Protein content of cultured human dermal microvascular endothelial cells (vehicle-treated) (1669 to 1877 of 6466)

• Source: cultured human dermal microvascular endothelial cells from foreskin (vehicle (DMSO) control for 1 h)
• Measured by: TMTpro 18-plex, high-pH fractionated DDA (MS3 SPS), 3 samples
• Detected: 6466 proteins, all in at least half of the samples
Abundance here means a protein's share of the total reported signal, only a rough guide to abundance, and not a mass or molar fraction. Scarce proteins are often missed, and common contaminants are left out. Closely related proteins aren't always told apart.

rank,gene,protein_name,amount (%)
1669,PLD3,5'-3' exonuclease PLD3,0.016
1670,BCS1L,Mitochondrial chaperone BCS1,0.016
1671,LZTFL1,Leucine zipper transcription factor-like protein 1,0.016
1672,NOL9,Polynucleotide 5'-hydroxyl-kinase NOL9,0.016
1673,STT3B,Dolichyl-diphosphooligosaccharide--protein glycosyltransferase subunit STT3B,0.016
1674,PLD1,Phospholipase D1,0.016
1675,MARCKSL1,MARCKS-related protein,0.016
1676,CHMP4A,Charged multivesicular body protein 4a,0.016
1677,RAB6A,Ras-related protein Rab-6A,0.016
1678,SF3A2,Splicing factor 3A subunit 2,0.016
1679,KDR,Vascular endothelial growth factor receptor 2,0.016
1680,YBX1,Y-box-binding protein 1,0.016
1681,HGS,Hepatocyte growth factor-regulated tyrosine kinase substrate,0.016
1682,SCYL2,SCY1-like protein 2,0.016
1683,TIPRL,TIP41-like protein,0.016
1684,FCHO2,F-BAR domain only protein 2,0.016
1685,ARPC5L,Actin-related protein 2/3 complex subunit 5-like protein,0.016
1686,SACM1L,Phosphatidylinositol-3-phosphatase SAC1,0.016
1687,SYPL1,Synaptophysin-like protein 1,0.016
1688,SAP18,Histone deacetylase complex subunit SAP18,0.016
1689,UQCRB,Cytochrome b-c1 complex subunit 7,0.016
1690,PPP4R1,Serine/threonine-protein phosphatase 4 regulatory subunit 1,0.016
1691,KLHL4,Kelch-like protein 4,0.016
1692,TNS1,Tensin-1,0.016
1693,CCDC93,Coiled-coil domain-containing protein 93,0.016
1694,NXN,Nucleoredoxin,0.016
1695,SRSF3,Serine/arginine-rich splicing factor 3,0.016
1696,SYNE3,Nesprin-3,0.016
1697,CHORDC1,Cysteine and histidine-rich domain-containing protein 1,0.016
1698,GRAP,GRB2-related adapter protein,0.016
1699,BLMH,Bleomycin hydrolase,0.016
1700,DHX8,ATP-dependent RNA helicase DHX8,0.016
1701,GAA,Lysosomal alpha-glucosidase,0.016
1702,SRP9,Signal recognition particle 9 kDa protein,0.016
1703,PPME1,Protein phosphatase methylesterase 1,0.016
1704,DDX24,ATP-dependent RNA helicase DDX24,0.016
1705,EXOSC2,Exosome complex component RRP4,0.016
1706,BTAF1,TATA-binding protein-associated factor 172,0.016
1707,CRNKL1,Crooked neck-like protein 1,0.016
1708,PTMA,Prothymosin alpha,0.016
1709,CYCS,Cytochrome c,0.016
1710,GLYR1,Cytokine-like nuclear factor N-PAC,0.016
1711,LYPLA1,Acyl-protein thioesterase 1,0.016
1712,LYPLA2,Acyl-protein thioesterase 2,0.016
1713,CPOX,"Oxygen-dependent coproporphyrinogen-III oxidase, mitochondrial",0.016
1714,GRHPR,Glyoxylate reductase/hydroxypyruvate reductase,0.016
1715,GPHN,Gephyrin,0.016
1716,SCRN1,Secernin-1,0.016
1717,OSTF1,Osteoclast-stimulating factor 1,0.016
1718,GYG1,Glycogenin-1,0.016
1719,PRPSAP1,Phosphoribosyl pyrophosphate synthase-associated protein 1,0.016
1720,TTLL12,Tubulin--tyrosine ligase-like protein 12,0.016
1721,IPO4,Importin-4,0.016
1722,GOPC,Golgi-associated PDZ and coiled-coil motif-containing protein,0.016
1723,DHX38,Pre-mRNA-splicing factor ATP-dependent RNA helicase PRP16,0.016
1724,NUP62,Nuclear pore glycoprotein p62,0.016
1725,USP48,Ubiquitin carboxyl-terminal hydrolase 48,0.016
1726,HSPA14,Heat shock 70 kDa protein 14,0.016
1727,FAM3C,Protein FAM3C,0.016
1728,SLC3A2,Amino acid transporter heavy chain SLC3A2,0.016
1729,DENR,Density-regulated protein,0.016
1730,DKC1,H/ACA ribonucleoprotein complex subunit DKC1,0.016
1731,CMAS,N-acylneuraminate cytidylyltransferase,0.016
1732,CLINT1,Clathrin interactor 1,0.016
1733,PACS1,Phosphofurin acidic cluster sorting protein 1,0.016
1734,IVD,"Isovaleryl-CoA dehydrogenase, mitochondrial",0.016
1735,USP13,Ubiquitin carboxyl-terminal hydrolase 13,0.016
1736,NCBP2,Nuclear cap-binding protein subunit 2,0.016
1737,MYCBP,c-Myc-binding protein,0.016
1738,AIP,AH receptor-interacting protein,0.016
1739,LYVE1,Lymphatic vessel endothelial hyaluronic acid receptor 1,0.016
1740,TRMT1L,tRNA (guanine(27)-N(2))-dimethyltransferase,0.016
1741,MRRF,"Ribosome-recycling factor, mitochondrial",0.016
1742,PTGES3,Prostaglandin E synthase 3,0.016
1743,GORASP2,Golgi reassembly-stacking protein 2,0.016
1744,GALNT1,Polypeptide N-acetylgalactosaminyltransferase 1,0.016
1745,AAMDC,Mth938 domain-containing protein,0.016
1746,ELOA,Elongin-A,0.016
1747,PPP4R3A,Serine/threonine-protein phosphatase 4 regulatory subunit 3A,0.016
1748,MFN2,Mitofusin-2,0.016
1749,MLEC,Malectin,0.016
1750,NAA35,"N-alpha-acetyltransferase 35, NatC auxiliary subunit",0.016
1751,RIGI,Antiviral innate immune response receptor RIG-I,0.016
1752,RBP1,Retinol-binding protein 1,0.016
1753,S100A6,Protein S100-A6,0.016
1754,PAPOLA,Poly(A) polymerase alpha,0.016
1755,EXOC3,Exocyst complex component 3,0.016
1756,OAT,"Ornithine aminotransferase, mitochondrial",0.016
1757,NFU1,"NFU1 iron-sulfur cluster scaffold homolog, mitochondrial",0.016
1758,DPP7,Dipeptidyl peptidase 2,0.016
1759,GNL2,Nucleolar GTP-binding protein 2,0.016
1760,UROD,Uroporphyrinogen decarboxylase,0.015
1761,HMGN2,Non-histone chromosomal protein HMG-17,0.015
1762,SUB1,Activated RNA polymerase II transcriptional coactivator p15,0.015
1763,ARPC1B,Actin-related protein 2/3 complex subunit 1B,0.015
1764,HSPA4L,Heat shock 70 kDa protein 4L,0.015
1765,ARHGAP26,Rho GTPase-activating protein 26,0.015
1766,GOLGA5,Golgin subfamily A member 5,0.015
1767,TMED2,Transmembrane emp24 domain-containing protein 2,0.015
1768,RETSAT,"All-trans-retinol 13,14-reductase",0.015
1769,AKR7A2,Aflatoxin B1 aldehyde reductase member 2,0.015
1770,VAMP2,Vesicle-associated membrane protein 2,0.015
1771,DECR2,"Peroxisomal 2,4-dienoyl-CoA reductase [(3E)-enoyl-CoA-producing]",0.015
1772,CLDN5,Claudin-5,0.015
1773,PRCP,Lysosomal Pro-X carboxypeptidase,0.015
1774,TXN,Thioredoxin,0.015
1775,TRNT1,"CCA tRNA nucleotidyltransferase 1, mitochondrial",0.015
1776,BASP1,Brain acid soluble protein 1,0.015
1777,SYAP1,Synapse-associated protein 1,0.015
1778,SUN1,SUN domain-containing protein 1,0.015
1779,HYI,Putative hydroxypyruvate isomerase,0.015
1780,DFFA,DNA fragmentation factor subunit alpha,0.015
1781,MMP14,Matrix metalloproteinase-14,0.015
1782,SH3GLB1,Endophilin-B1,0.015
1783,SSR1,Translocon-associated protein subunit alpha,0.015
1784,ARF3,ADP-ribosylation factor 3,0.015
1785,PIP4K2A,Phosphatidylinositol 5-phosphate 4-kinase type-2 alpha,0.015
1786,LUC7L3,Luc7-like protein 3,0.015
1787,LRRFIP2,Leucine-rich repeat flightless-interacting protein 2,0.015
1788,INPPL1,"Phosphatidylinositol 3,4,5-trisphosphate 5-phosphatase 2",0.015
1789,COPS3,COP9 signalosome complex subunit 3,0.015
1790,GGT5,Glutathione hydrolase 5 proenzyme,0.015
1791,SHROOM2,Protein Shroom2,0.015
1792,SMG1,Serine/threonine-protein kinase SMG1,0.015
1793,GTF3C1,General transcription factor 3C polypeptide 1,0.015
1794,ZW10,Centromere/kinetochore protein zw10 homolog,0.015
1795,ATP2C1,Calcium-transporting ATPase type 2C member 1,0.015
1796,UBLCP1,Ubiquitin-like domain-containing CTD phosphatase 1,0.015
1797,RNF214,RING finger protein 214,0.015
1798,PPP2CB,Serine/threonine-protein phosphatase 2A catalytic subunit beta isoform,0.015
1799,TRAPPC3,Trafficking protein particle complex subunit 3,0.015
1800,SNRPD2,Small nuclear ribonucleoprotein Sm D2,0.015
1801,MCU,"Calcium uniporter protein, mitochondrial",0.015
1802,RPRD2,Regulation of nuclear pre-mRNA domain-containing protein 2,0.015
1803,PSMD5,26S proteasome non-ATPase regulatory subunit 5,0.015
1804,COL4A2,Collagen alpha-2(IV) chain,0.015
1805,TBK1,Serine/threonine-protein kinase TBK1,0.015
1806,NUDCD3,NudC domain-containing protein 3,0.015
1807,SH3D19,SH3 domain-containing protein 19,0.015
1808,GSS,Glutathione synthetase,0.015
1809,STAU2,Double-stranded RNA-binding protein Staufen homolog 2,0.015
1810,SLC1A5,Neutral amino acid transporter B(0),0.015
1811,CREBBP,CREB-binding protein,0.015
1812,SLC4A1AP,Kanadaptin,0.015
1813,GIMAP5,GTPase IMAP family member 5,0.015
1814,MRPS27,Small ribosomal subunit protein mS27,0.015
1815,REEP5,Receptor expression-enhancing protein 5,0.015
1816,STAM2,Signal transducing adapter molecule 2,0.015
1817,FYCO1,FYVE and coiled-coil domain-containing protein 1,0.015
1818,TNPO2,Transportin-2,0.015
1819,UBE3A,Ubiquitin-protein ligase E3A,0.015
1820,LZIC,Protein LZIC,0.015
1821,MRPL11,Large ribosomal subunit protein uL11m,0.015
1822,PPP2R5D,Serine/threonine-protein phosphatase 2A 56 kDa regulatory subunit delta isoform,0.015
1823,MMS19,MMS19 nucleotide excision repair protein homolog,0.015
1824,ERMP1,Endoplasmic reticulum metallopeptidase 1,0.015
1825,PLEKHO2,Pleckstrin homology domain-containing family O member 2,0.015
1826,HNRNPH3,Heterogeneous nuclear ribonucleoprotein H3,0.015
1827,PTPRE,Receptor-type tyrosine-protein phosphatase epsilon,0.015
1828,MAGT1,Dolichyl-diphosphooligosaccharide--protein glycosyltransferase subunit MAGT1,0.015
1829,POLR2C,DNA-directed RNA polymerase II subunit RPB3,0.015
1830,MAVS,Mitochondrial antiviral-signaling protein,0.015
1831,ALDOC,Fructose-bisphosphate aldolase C,0.015
1832,RPLP1,Large ribosomal subunit protein P1,0.015
1833,ACADS,"Short-chain specific acyl-CoA dehydrogenase, mitochondrial",0.015
1834,SLC25A1,"Tricarboxylate transport protein, mitochondrial",0.015
1835,AKT3,RAC-gamma serine/threonine-protein kinase,0.015
1836,EML3,Echinoderm microtubule-associated protein-like 3,0.015
1837,TBCD,Tubulin-specific chaperone D,0.015
1838,LARP4,La-related protein 4,0.015
1839,IMPDH1,Inosine-5'-monophosphate dehydrogenase 1,0.015
1840,NIT2,Omega-amidase NIT2,0.015
1841,RPAP3,RNA polymerase II-associated protein 3,0.015
1842,HTATIP2,Protein HTATIP2,0.015
1843,SF3B4,Splicing factor 3B subunit 4,0.015
1844,BPNT1,"3'(2'),5'-bisphosphate nucleotidase 1",0.015
1845,PEX19,Peroxisomal biogenesis factor 19,0.015
1846,ATP5PF,"ATP synthase peripheral stalk subunit F6, mitochondrial",0.015
1847,PPIL1,Peptidyl-prolyl cis-trans isomerase-like 1,0.015
1848,ITCH,E3 ubiquitin-protein ligase Itchy homolog,0.015
1849,TOMM34,Mitochondrial import receptor subunit TOM34,0.015
1850,UBE2I,SUMO-conjugating enzyme UBC9,0.015
1851,ALG5,Dolichyl-phosphate beta-glucosyltransferase,0.015
1852,SDAD1,Protein SDA1 homolog,0.015
1853,CD9,CD9 antigen,0.015
1854,ALDH4A1,"Delta-1-pyrroline-5-carboxylate dehydrogenase, mitochondrial",0.015
1855,RPL27,Large ribosomal subunit protein eL27,0.015
1856,TP53I3,Quinone oxidoreductase PIG3,0.015
1857,ABLIM1,Actin-binding LIM protein 1,0.015
1858,NPC2,NPC intracellular cholesterol transporter 2,0.015
1859,PPP1R21,Protein phosphatase 1 regulatory subunit 21,0.015
1860,CARHSP1,Calcium-regulated heat-stable protein 1,0.015
1861,WDR33,pre-mRNA 3' end processing protein WDR33,0.015
1862,RAB11FIP5,Rab11 family-interacting protein 5,0.015
1863,PREB,Guanine nucleotide-exchange factor SEC12,0.015
1864,TSR1,Pre-rRNA-processing protein TSR1 homolog,0.015
1865,RBM17,Splicing factor 45,0.015
1866,TRIOBP,TRIO and F-actin-binding protein,0.015
1867,RABEP2,Rab GTPase-binding effector protein 2,0.015
1868,LNPEP,Leucyl-cystinyl aminopeptidase,0.015
1869,ARMC8,Armadillo repeat-containing protein 8,0.015
1870,PIK3C3,Phosphatidylinositol 3-kinase catalytic subunit type 3,0.015
1871,CLU,Clusterin,0.015
1872,SYNJ2BP,Synaptojanin-2-binding protein,0.015
1873,JCAD,Junctional cadherin 5-associated protein,0.015
1874,TAOK3,Serine/threonine-protein kinase TAO3,0.015
1875,PPM1F,Protein phosphatase 1F,0.015
1876,CHMP1A,Charged multivesicular body protein 1a,0.015
1877,NEXN,Nexilin,0.015